# LDBPK_312710 – 2-oxoglutarate dehydrogenase, e3 component, lipoamidedehydrogenase-like protein in Leishmania donovani

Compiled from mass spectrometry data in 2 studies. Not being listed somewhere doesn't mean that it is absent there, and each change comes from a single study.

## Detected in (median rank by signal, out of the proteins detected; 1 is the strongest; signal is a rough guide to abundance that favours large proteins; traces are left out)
• axenic amastigotes: no. 540 of 2500 (1 study)
• cultured cells: no. 1400 of 5800 (2 studies, 1300 to 1400)

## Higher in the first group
• 48 h putrescine starvation vs putrescine-supplemented 0 h, in Leishmania donovani ornithine decarboxylase deletion (del-odc) promastigotes: 1.4x (n=3)